Title: SERPINE2 – Serpin family E member 2 in Chlorocebus sabaeus

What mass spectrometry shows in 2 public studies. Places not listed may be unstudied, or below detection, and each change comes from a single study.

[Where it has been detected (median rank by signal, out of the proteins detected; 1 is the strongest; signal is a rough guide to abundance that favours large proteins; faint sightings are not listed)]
- Vero E6 cells: no. 2300 of 6100 (1 study)
- COS-7 cells: no. 5300 of 7900 (1 study)

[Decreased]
- SARS-CoV-2 infection (24 h) vs mock, in Vero E6 African green monkey kidney cells: 2.9x (n=3)